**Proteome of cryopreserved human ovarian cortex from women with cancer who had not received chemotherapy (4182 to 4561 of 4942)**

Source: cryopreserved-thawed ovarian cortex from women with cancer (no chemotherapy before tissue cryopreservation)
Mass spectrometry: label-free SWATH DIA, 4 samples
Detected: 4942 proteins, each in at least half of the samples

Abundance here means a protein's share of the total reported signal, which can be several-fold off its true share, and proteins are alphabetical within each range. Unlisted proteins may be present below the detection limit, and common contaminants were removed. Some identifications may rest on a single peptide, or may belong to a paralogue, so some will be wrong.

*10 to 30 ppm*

| gene name | description |
| --- | --- |
| ABLIM1 | Actin-binding LIM protein 1 |
| AGAP3 | Arf-GAP with GTPase, ANK repeat and PH domain-containing protein 3 |
| AKAP13 | A-kinase anchor protein 13 |
| ALG6 | Dolichyl pyrophosphate Man9GlcNAc2 alpha-1,3-glucosyltransferase |
| ANAPC5 | Anaphase-promoting complex subunit 5 |
| ANAPC7 | Anaphase-promoting complex subunit 7 |
| ARFGAP1 | ADP-ribosylation factor GTPase-activating protein 1 |
| ARHGAP35 | Rho GTPase-activating protein 35 |
| ATP6AP1 | V-type proton ATPase subunit S1 |
| ATXN3 | Ataxin-3 |
| BBX | HMG box transcription factor BBX |
| BLOC1S4 | Biogenesis of lysosome-related organelles complex 1 subunit 4 |
| C6orf120 | UPF0669 protein C6orf120 |
| CA2 | Carbonic anhydrase 2 |
| CAB39L | Calcium-binding protein 39-like |
| CALB2 | Calretinin |
| CCDC86 | Coiled-coil domain-containing protein 86 |
| CDKN1C | Cyclin-dependent kinase inhibitor 1C |
| CIAO2B | Cytosolic iron-sulfur assembly component 2B |
| CLP1 | Polyribonucleotide 5'-hydroxyl-kinase Clp1 |
| CLPX | ATP-dependent clpX-like chaperone, mitochondrial |
| CLYBL | Citramalyl-CoA lyase, mitochondrial |
| COMMD6 | COMM domain-containing protein 6 |
| COMTD1 | Catechol O-methyltransferase domain-containing protein 1 |
| CTSS | Cathepsin S |
| CTTNBP2NL | CTTNBP2 N-terminal-like protein |
| DCLK1 | Serine/threonine-protein kinase DCLK1 |
| DHX16 | Pre-mRNA-splicing factor ATP-dependent RNA helicase DHX16 |
| DNAAF5 | Dynein axonemal assembly factor 5 |
| DNAJC25 | DnaJ homolog subfamily C member 25 |
| DOCK10 | Dedicator of cytokinesis protein 10 |
| DOCK9 | Dedicator of cytokinesis protein 9 |
| DPYSL4 | Dihydropyrimidinase-related protein 4 |
| DSG2 | Desmoglein-2 |
| DUSP12 | Dual specificity protein phosphatase 12 |
| DVL2 | Segment polarity protein dishevelled homolog DVL-2 |
| EHMT1 | Histone-lysine N-methyltransferase EHMT1 |
| EIF2B2 | Translation initiation factor eIF2B subunit beta |
| ELOF1 | Transcription elongation factor 1 homolog |
| EPB41L5 | Band 4.1-like protein 5 |
| F8W914 |  |
| FAM20B | Glycosaminoglycan xylosylkinase |
| FAM210B | Protein FAM210B, mitochondrial |
| FAM234A | Protein FAM234A |
| FAS | Tumor necrosis factor receptor superfamily member 6 |
| FBLN2 | Fibulin-2 |
| FGFR1 | Fibroblast growth factor receptor 1 |
| FHOD1 | FH1/FH2 domain-containing protein 1 |
| FMC1 | Protein FMC1 homolog |
| FOXP1 | Forkhead box protein P1 |
| FSTL1 | Follistatin-related protein 1 |
| GABARAPL2 | Gamma-aminobutyric acid receptor-associated protein-like 2 |
| GALT | Galactose-1-phosphate uridylyltransferase |
| GFOD2 | Glucose-fructose oxidoreductase domain-containing protein 2 |
| GLUL | Glutamine synthetase |
| GPHN | Gephyrin |
| GPN1 | GPN-loop GTPase 1 |
| GRK2 | Beta-adrenergic receptor kinase 1 |
| GSTA4 | Glutathione S-transferase A4 |
| GTF2E2 | Transcription initiation factor IIE subunit beta |
| GTPBP6 | Putative GTP-binding protein 6 |
| HARS2 | Histidine--tRNA ligase, mitochondrial |
| HAT1 | Histone acetyltransferase type B catalytic subunit |
| hCG_1984214 | HCG1984214, isoform CRA_a |
| HMCES | Abasic site processing protein HMCES |
| HMGA1 | High mobility group protein HMG-I/HMG-Y |
| HSPA13 | Heat shock 70 kDa protein 13 |
| HYPK | Huntingtin-interacting protein K |
| INTS1 | Integrator complex subunit 1 |
| INTS11 | Integrator complex subunit 11 |
| INTS3 | Integrator complex subunit 3 |
| IPO4 | Importin-4 |
| KIAA1143 | Uncharacterized protein KIAA1143 |
| KIAA1671 | Uncharacterized protein KIAA1671 |
| LIG1 | DNA ligase 1 |
| LRRC20 | Leucine-rich repeat-containing protein 20 |
| MAPK7 | Mitogen-activated protein kinase 7 |
| MBIP | MAP3K12-binding inhibitory protein 1 |
| MED29 | Mediator of RNA polymerase II transcription subunit 29 |
| MFN1 | Mitofusin-1 |
| MINDY3 | Ubiquitin carboxyl-terminal hydrolase MINDY-3 |
| MPHOSPH10 | U3 small nucleolar ribonucleoprotein protein MPP10 |
| MRI1 | Methylthioribose-1-phosphate isomerase |
| MRPL13 | Large ribosomal subunit protein uL13m |
| MRPL24 | Large ribosomal subunit protein uL24m |
| MRPL37 | Large ribosomal subunit protein mL37 |
| MRPS7 | Small ribosomal subunit protein uS7m |
| MSRB2 | Methionine-R-sulfoxide reductase B2, mitochondrial |
| MVK | Mevalonate kinase |
| MYD88 | Myeloid differentiation primary response protein MyD88 |
| NCOR2 | Nuclear receptor corepressor 2 |
| NDUFAF1 | Complex I intermediate-associated protein 30, mitochondrial |
| NIFK | MKI67 FHA domain-interacting nucleolar phosphoprotein |
| NPNT | Nephronectin |
| NSA2 | Ribosome biogenesis protein NSA2 homolog |
| NT5DC1 | 5'-nucleotidase domain-containing protein 1 |
| NUBP1 | Cytosolic Fe-S cluster assembly factor NUBP1 |
| NUDT9 | ADP-ribose pyrophosphatase, mitochondrial |
| NUMBL | Numb-like protein |
| NXT1 | NTF2-related export protein 1 |
| OBSCN | Obscurin |
| OPLAH | 5-oxoprolinase |
| OS9 | Protein OS-9 |
| OXSM | 3-oxoacyl-[acyl-carrier-protein] synthase, mitochondrial |
| P3H4 | Endoplasmic reticulum protein SC65 |
| PELO | Protein pelota homolog |
| PHF14 | PHD finger protein 14 |
| POLR3F | DNA-directed RNA polymerase III subunit RPC6 |
| POM121 | Nuclear envelope pore membrane protein POM 121 |
| PPP1R35 | Protein phosphatase 1 regulatory subunit 35 |
| PPP2R5E | Serine/threonine-protein phosphatase 2A 56 kDa regulatory subunit epsilon isoform |
| PPP3CB | Serine/threonine-protein phosphatase 2B catalytic subunit beta isoform |
| PPP6R2 | Serine/threonine-protein phosphatase 6 regulatory subunit 2 |
| PTDSS2 | Phosphatidylserine synthase 2 |
| PTGES3L-AARSD1 | PTGES3L-AARSD1 readthrough |
| PWP1 | Periodic tryptophan protein 1 homolog |
| RAB11FIP5 | Rab11 family-interacting protein 5 |
| RBM27 | RNA-binding protein 27 |
| RBM6 | RNA-binding protein 6 |
| RHBDD1 | Rhomboid-related protein 4 |
| RIOX1 | Ribosomal oxygenase 1 |
| RPF2 | Ribosome production factor 2 homolog |
| RPP30 | Ribonuclease P protein subunit p30 |
| RUFY3 | Protein RUFY3 |
| RYBP | RING1 and YY1-binding protein |
| S100A8 | Protein S100-A8 |
| SCOC | Short coiled-coil protein |
| SEL1L | Protein sel-1 homolog 1 |
| SHOC2 | Leucine-rich repeat protein SHOC-2 |
| SHROOM3 | Protein Shroom3 |
| SLC12A2 | Solute carrier family 12 member 2 |
| SLC27A3 | Long-chain fatty acid transport protein 3 |
| SLC3A2 | 4F2 cell-surface antigen heavy chain |
| SMYD3 | Histone-lysine N-methyltransferase SMYD3 |
| SNX4 | Sorting nexin-4 |
| SPAG7 | Sperm-associated antigen 7 |
| SPECC1L | Cytospin-A |
| SPG7 | Mitochondrial inner membrane m-AAA protease component paraplegin |
| SPPL2A | Signal peptide peptidase-like 2A |
| SPRYD3 | SPRY domain-containing protein 3 |
| SRBD1 | S1 RNA-binding domain-containing protein 1 |
| SSU72 | RNA polymerase II subunit A C-terminal domain phosphatase SSU72 |
| ST3GAL4 | CMP-N-acetylneuraminate-beta-galactosamide-alpha-2,3-sialyltransferase 4 |
| TAOK3 | Serine/threonine-protein kinase TAO3 |
| TAP2 | Antigen peptide transporter 2 |
| TARS2 | Threonine--tRNA ligase, mitochondrial |
| TBCE | Tubulin-specific chaperone E |
| TBRG4 | FAST kinase domain-containing protein 4 |
| TCAF1 | TRPM8 channel-associated factor 1 |
| TCEAL1 | Transcription elongation factor A protein-like 1 |
| TEAD1 | Transcriptional enhancer factor TEF-1 |
| TEX264 | Testis-expressed protein 264 |
| TIMM10B | Mitochondrial import inner membrane translocase subunit Tim10 B |
| TIMM23 | Mitochondrial import inner membrane translocase subunit Tim23 |
| TIMM29 | Mitochondrial import inner membrane translocase subunit Tim29 |
| TIMM8B | Mitochondrial import inner membrane translocase subunit |
| TIMMDC1 | Complex I assembly factor TIMMDC1, mitochondrial |
| TIMP1 | Metalloproteinase inhibitor 1 |
| TLE3 | Transducin-like enhancer protein 3 |
| TMEM120A | Ion channel TACAN |
| TMEM231 | Transmembrane protein 231 |
| TRAPPC6B | Trafficking protein particle complex subunit 6B |
| TRIM27 | Zinc finger protein RFP |
| TRIM47 | E3 ubiquitin-protein ligase TRIM47 |
| TRMT1 | tRNA (guanine(26)-N(2))-dimethyltransferase |
| TSR1 | Pre-rRNA-processing protein TSR1 homolog |
| UBE2V1 | Ubiquitin-conjugating enzyme E2 variant 1 |
| UBE3C | Ubiquitin-protein ligase E3C |
| UQCRFS1P1 | Putative cytochrome b-c1 complex subunit Rieske-like protein 1 |
| USE1 | Vesicle transport protein USE1 |
| VPS50 | Syndetin |
| YEATS4 | YEATS domain-containing protein 4 |
| ZMYM4 | Zinc finger MYM-type protein 4 |
| ZMYND11 | Zinc finger MYND domain-containing protein 11 |
| ZNF384 | Zinc finger protein 384 |
| ZNF740 | Zinc finger protein 740 |

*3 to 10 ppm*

| gene | description |
| --- | --- |
| AASDHPPT | L-aminoadipate-semialdehyde dehydrogenase-phosphopantetheinyl transferase |
| ACBD6 | Acyl-CoA-binding domain-containing protein 6 |
| ADCY3 | Adenylate cyclase type 3 |
| AFG2B | ATPase family gene 2 protein homolog B |
| AGPS | Alkyldihydroxyacetonephosphate synthase, peroxisomal |
| ALG13 | N-acetylglucosaminyldiphosphodolichol N-acetylglucosaminyltransferase |
| AMFR | E3 ubiquitin-protein ligase AMFR |
| AMZ2 | Archaemetzincin-2 |
| ANO10 | Anoctamin-10 |
| ARHGAP10 | Rho GTPase-activating protein 10 |
| ARHGAP12 | ARHGAP12 protein |
| ARHGAP5 | Rho GTPase-activating protein 5 |
| ARL15 | ADP-ribosylation factor-like protein 15 |
| ARL2BP | ADP-ribosylation factor-like protein 2-binding protein |
| ATPAF1 | ATP synthase mitochondrial F1 complex assembly factor 1 |
| ATXN2 | Ataxin-2 |
| ATXN7L3B | Ataxin-7-like protein 3B |
| B3GAT3 | Galactosylgalactosylxylosylprotein 3-beta-glucuronosyltransferase 3 |
| BANP | Protein BANP |
| BICD2 | Protein bicaudal D homolog 2 |
| BNIP3L | BCL2/adenovirus E1B 19 kDa protein-interacting protein 3-like |
| BOLA1 | BolA-like protein 1 |
| BORCS5 | BLOC-1-related complex subunit 5 |
| C17orf75 | Protein Njmu-R1 |
| CACHD1 | VWFA and cache domain-containing protein 1 |
| CAMSAP2 | Calmodulin-regulated spectrin-associated protein 2 |
| CASC3 | Protein CASC3 |
| CBX8 | Chromobox protein homolog 8 |
| CCDC134 | Coiled-coil domain-containing protein 134 |
| CD36 | Platelet glycoprotein 4 |
| CD40 | Tumor necrosis factor receptor superfamily member 5 |
| CD58 | Lymphocyte function-associated antigen 3 |
| CDH13 | Cadherin-13 |
| CDK5 | Cyclin-dependent kinase 5 |
| CDKN2AIPNL | CDKN2AIP N-terminal-like protein |
| CLUH | Clustered mitochondria protein homolog |
| CNOT7 | CCR4-NOT transcription complex subunit 7 |
| COG6 | Conserved oligomeric Golgi complex subunit 6 |
| COLGALT2 | Procollagen galactosyltransferase 2 |
| COMMD7 | COMM domain-containing protein 7 |
| CPB2 | Carboxypeptidase B2 |
| CRTC1 | CREB-regulated transcription coactivator 1 |
| CYP51A1 | Lanosterol 14-alpha demethylase |
| D2HGDH | D-2-hydroxyglutarate dehydrogenase, mitochondrial |
| DCP1A | mRNA-decapping enzyme 1A |
| DDX60L | Probable ATP-dependent RNA helicase DDX60-like |
| DENND1B | DENN domain-containing protein 1B |
| DHX36 | ATP-dependent DNA/RNA helicase DHX36 |
| DZIP3 | E3 ubiquitin-protein ligase DZIP3 |
| E9PSI1 | Transmembrane 9 superfamily member |
| EGLN1 | Egl nine homolog 1 |
| FBXO7 | F-box only protein 7 |
| FCHO2 | F-BAR domain only protein 2 |
| FDX2 | Ferredoxin-2, mitochondrial |
| FKBP15 | FK506-binding protein 15 |
| FLT4 | Vascular endothelial growth factor receptor 3 |
| FNBP4 | Formin-binding protein 4 |
| FRMD8 | FERM domain-containing protein 8 |
| GALK2 | N-acetylgalactosamine kinase |
| GATA6 | Transcription factor GATA-6 |
| GCLC | Glutamate--cysteine ligase catalytic subunit |
| GEMIN4 | Gem-associated protein 4 |
| GGA1 | ADP-ribosylation factor-binding protein GGA1 |
| GLS | glutaminase |
| GLTP | Glycolipid transfer protein |
| GPATCH8 | G patch domain-containing protein 8 |
| GPR107 | G protein-coupled receptor 107, isoform CRA_c |
| GPR89A | Golgi pH regulator A |
| GSTZ1 | maleylacetoacetate isomerase |
| H0YC42 | Tumor protein D52 |
| HABP2 | Factor VII-activating protease |
| HBS1L | HBS1-like protein |
| HIP1 | Huntingtin-interacting protein 1 |
| IFIT2 | Interferon-induced protein with tetratricopeptide repeats 2 |
| IFT52 | Intraflagellar transport protein 52 homolog |
| IKBKB | Inhibitor of nuclear factor kappa-B kinase subunit beta |
| INF2 | Inverted formin-2 |
| ING4 | Inhibitor of growth protein 4 |
| INPP5K | Inositol polyphosphate 5-phosphatase K |
| INTS5 | Integrator complex subunit 5 |
| KDM2A | Lysine-specific demethylase 2A |
| KIAA0586 | Protein TALPID3 |
| KLC4 | Kinesin light chain 4 |
| KNG1 | Kininogen-1 |
| KTI12 | Protein KTI12 homolog |
| LGALSL | Galectin-related protein |
| LPIN1 | Phosphatidate phosphatase LPIN1 |
| LTN1 | E3 ubiquitin-protein ligase listerin |
| LYRM4 | LYR motif-containing protein 4 |
| MAN2B1 | Lysosomal alpha-mannosidase |
| MARVELD1 | MARVEL domain-containing protein 1 |
| MED1 | Mediator of RNA polymerase II transcription subunit 1 |
| MED10 | Mediator of RNA polymerase II transcription subunit 10 |
| MED16 | Mediator of RNA polymerase II transcription subunit 16 |
| MED23 | Mediator of RNA polymerase II transcription subunit 23 |
| MEF2D | Myocyte-specific enhancer factor 2D |
| MEST | Mesoderm-specific transcript homolog protein |
| METTL13 | eEF1A lysine and N-terminal methyltransferase |
| MIA2 | Melanoma inhibitory activity protein 2 |
| MINPP1 | Multiple inositol polyphosphate phosphatase 1 |
| MIPEP | Mitochondrial intermediate peptidase |
| MPHOSPH6 | M-phase phosphoprotein 6 |
| MRPL14 | Large ribosomal subunit protein uL14m |
| MRPL27 | Large ribosomal subunit protein bL27m |
| MRPL48 | Large ribosomal subunit protein mL48 |
| MRPS12 | Small ribosomal subunit protein uS12m |
| MRPS23 | Small ribosomal subunit protein mS23 |
| MRPS26 | Small ribosomal subunit protein mS26 |
| MRPS5 | Small ribosomal subunit protein uS5m |
| MSH3 | DNA mismatch repair protein Msh3 |
| MT-ND4 | NADH-ubiquinone oxidoreductase chain 4 |
| MT-ND5 | NADH-ubiquinone oxidoreductase chain 5 |
| MTRES1 | Mitochondrial transcription rescue factor 1 |
| MYO9B | Unconventional myosin-IXb |
| N4BP1 | NEDD4-binding protein 1 |
| NAGLU | Alpha-N-acetylglucosaminidase |
| NDC1 | Nucleoporin NDC1 |
| NKTR | NK-tumor recognition protein |
| NLE1 | Notchless protein homolog 1 |
| NME7 | Nucleoside diphosphate kinase homolog 7 |
| NMNAT3 | Nicotinamide-nucleotide adenylyltransferase |
| NMRAL1 | NmrA-like family domain-containing protein 1 |
| NOSIP | Nitric oxide synthase-interacting protein |
| NR2C2 | Nuclear receptor subfamily 2 group C member 2 |
| NT5DC2 | 5'-nucleotidase domain-containing protein 2 |
| NTMT1 | N-terminal Xaa-Pro-Lys N-methyltransferase 1 |
| OGFR | Opioid growth factor receptor |
| ORC5 | Origin recognition complex subunit 5 |
| OSBPL11 | Oxysterol-binding protein-related protein 11 |
| OVCA2 | Esterase OVCA2 |
| P3H3 | Prolyl 3-hydroxylase 3 |
| PAN2 | PAN2-PAN3 deadenylation complex catalytic subunit PAN2 |
| PANK2 | Pantothenate kinase 2, mitochondrial |
| PARP2 | Poly [ADP-ribose] polymerase 2 |
| PARS2 | Probable proline--tRNA ligase, mitochondrial |
| PBX2 | Pre-B-cell leukemia transcription factor 2 |
| PCK2 | Phosphoenolpyruvate carboxykinase [GTP], mitochondrial |
| PFN3 | Profilin-3 |
| PGGT1B | Geranylgeranyl transferase type-1 subunit beta |
| PHC3 | Polyhomeotic-like protein 3 |
| PIGU | GPI-anchor transamidase component PIGU |
| PIK3R1 | Phosphatidylinositol 3-kinase regulatory subunit alpha |
| PLD2 | Phospholipase D2 |
| PMF1 | Polyamine-modulated factor 1 |
| PNP | Purine nucleoside phosphorylase |
| POGLUT2 | Protein O-glucosyltransferase 2 |
| POLD2 | DNA polymerase delta subunit 2 |
| POLR3A | DNA-directed RNA polymerase III subunit RPC1 |
| PPT2 | HCG1999928, isoform CRA_a |
| PRCC | Proline-rich protein PRCC |
| PSMG3 | Proteasome assembly chaperone 3 |
| PTBP2 | Polypyrimidine tract-binding protein 2 |
| PUM2 | Pumilio homolog 2 |
| PUS7 | Pseudouridylate synthase 7 homolog |
| PYCR1 | Pyrroline-5-carboxylate reductase 1, mitochondrial |
| RABAC1 | PRA1 family protein |
| RANBP9 | Ran-binding protein 9 |
| RBM4B | RNA-binding protein 4B |
| RBSN | Rabenosyn-5 |
| RCL1 | RNA 3'-terminal phosphate cyclase-like protein |
| RETSAT | All-trans-retinol 13,14-reductase |
| RICTOR | Rapamycin-insensitive companion of mTOR |
| RNASEL | 2-5A-dependent ribonuclease |
| RTN4IP1 | NAD(P)H oxidoreductase RTN4IP1, mitochondrial |
| RWDD1 | RWD domain-containing protein 1 |
| SCAF1 | Splicing factor, arginine/serine-rich 19 |
| SCAF4 | SR-related and CTD-associated factor 4 |
| SFRP1 | Secreted frizzled-related protein 1 |
| SGF29 | SAGA-associated factor 29 |
| SHC1 | SHC-transforming protein 1 |
| SLC12A4 | Solute carrier family 12 member 4 |
| SLC1A5 | Neutral amino acid transporter B(0) |
| SNTA1 | Alpha-1-syntrophin |
| SRPK2 | SRSF protein kinase 2 |
| STIM2 | Stromal interaction molecule 2 |
| STX6 | Syntaxin-6 |
| SVIP | Small VCP/p97-interacting protein |
| SYS1 | Protein SYS1 homolog |
| TAOK1 | Serine/threonine-protein kinase TAO1 |
| TASOR | Protein TASOR |
| TBK1 | Serine/threonine-protein kinase TBK1 |
| TCF25 | Ribosome quality control complex subunit TCF25 |
| THG1L | Probable tRNA(His) guanylyltransferase |
| TNRC18 | Trinucleotide repeat-containing gene 18 protein |
| TOP3A | DNA topoisomerase 3-alpha |
| TPRG1L | Tumor protein p63-regulated gene 1-like protein |
| TRAPPC11 | Trafficking protein particle complex subunit 11 |
| TRAPPC9 | Trafficking protein particle complex subunit 9 |
| TRIM38 | E3 ubiquitin-protein ligase TRIM38 |
| TSPAN4 | Tetraspanin-4 |
| UBA7 | Ubiquitin-like modifier-activating enzyme 7 |
| UBAC1 | Ubiquitin-associated domain-containing protein 1 |
| UBE2A | Ubiquitin-conjugating enzyme E2 A |
| UBE2G1 | Ubiquitin-conjugating enzyme E2 G1 |
| UPF3B | Regulator of nonsense transcripts 3B |
| URB2 | Unhealthy ribosome biogenesis protein 2 homolog |
| USP13 | Ubiquitin carboxyl-terminal hydrolase |
| USP4 | Ubiquitin carboxyl-terminal hydrolase 4 |
| VIRMA | Protein virilizer homolog |
| WARS2 | Tryptophan--tRNA ligase, mitochondrial |
| XPO5 | Exportin-5 |
| ZC3H15 | Zinc finger CCCH domain-containing protein 15 |
| ZNF622 | Cytoplasmic 60S subunit biogenesis factor ZNF622 |
| ZNF830 | Zinc finger protein 830 |